**PHYT II Phytase in Zea mays [Q9ZRQ5]**

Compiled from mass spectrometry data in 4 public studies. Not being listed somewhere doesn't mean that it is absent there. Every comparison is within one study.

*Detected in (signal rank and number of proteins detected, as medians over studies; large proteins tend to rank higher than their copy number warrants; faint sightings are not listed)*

  root — no. 260 of 3700 (2 studies, 110 to 410)
  root (Zea mays with Herbaspirillum seropedicae) — no. 260 of 1000 (1 study)

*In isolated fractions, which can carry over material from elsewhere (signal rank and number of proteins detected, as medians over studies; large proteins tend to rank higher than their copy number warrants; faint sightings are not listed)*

  root apoplast, apoplastic fluid — no. 310 of 1200 (1 study)